Title: Drosophila melanogaster Vajk1 (RH73259p)

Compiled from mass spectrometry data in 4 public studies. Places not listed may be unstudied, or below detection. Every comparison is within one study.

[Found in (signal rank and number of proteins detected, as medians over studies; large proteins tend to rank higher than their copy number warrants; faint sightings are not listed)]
head	#1100 of 5100 (2 studies)
flight muscle	#840 of 2200 (1 study)

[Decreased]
salm knockdown vs wild type, in indirect flight muscles of adult Drosophila melanogaster: 3.4-fold (n=2)

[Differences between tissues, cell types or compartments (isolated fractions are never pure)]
jump muscle vs flight muscle, in Drosophila melanogaster: 5.3-fold lower (n=2)